# DDIT3 DNA damage-inducible transcript 3 protein, Homo sapiens

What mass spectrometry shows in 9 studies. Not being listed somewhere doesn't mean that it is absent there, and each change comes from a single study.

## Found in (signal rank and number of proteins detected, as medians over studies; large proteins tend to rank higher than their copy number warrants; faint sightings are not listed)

LPS141 cells; no. 5600 of 8200 (1 study)

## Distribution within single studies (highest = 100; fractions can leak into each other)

TANOUE cells 100, REH cells 77, LC4-1 cells 75, SUP-B15 cells 70, down to 697 cells 20

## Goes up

MG132 vs DMSO in complete medium — human HEK293T cells — 2.9x (n=4)
CDS2 knockout vs control sgRNA — human K562 leukemia cells — 1.8x (n=4)
WEHI-092 (10 µM, 24 h) vs DMSO — human MDA-MB-231 breast cancer cells — 2.6x (n=5)
IFN-γ (24 h) vs no IFN-γ, both with negative control siRNA — human NCI-H1944 lung adenocarcinoma cells — 1.4x (n=3)
IFN-γ (48 h) vs no IFN-γ, both with negative control siRNA — human NCI-H1944 lung adenocarcinoma cells — 1.3x (n=3)
IFN-γ (24 h) vs no IFN-γ, both with PTP4A1 siRNA — human NCI-H1944 lung adenocarcinoma cells — 1.8x (n=3)
IFN-γ (48 h) vs no IFN-γ, both with PTP4A1 siRNA — human NCI-H1944 lung adenocarcinoma cells — 1.4x (n=3)
3 nM carfilzomib (16 h) vs DMSO — human OPM2 multiple myeloma cells — 1.9x (n=3)
10 µM TBBPA vs DMSO (8 days) — in vitro differentiated human SGBS adipocytes — quantified only in TBBPA 10 µM 8d (n=4)

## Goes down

MLN4924 vs DMSO in complete medium — human HEK293T cells — quantified only in DMSO complete (n=4)
MEK inhibitor (72 h) vs DMSO — human high-grade serous ovarian cancer cells — quantified only in DMSO (n=3)

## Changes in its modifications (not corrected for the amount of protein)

S111 phosphorylation (P35638): MRTX1257 (72 h) vs DMSO — human NCI-H358 lung cancer cells — 6.4x lower (n=4)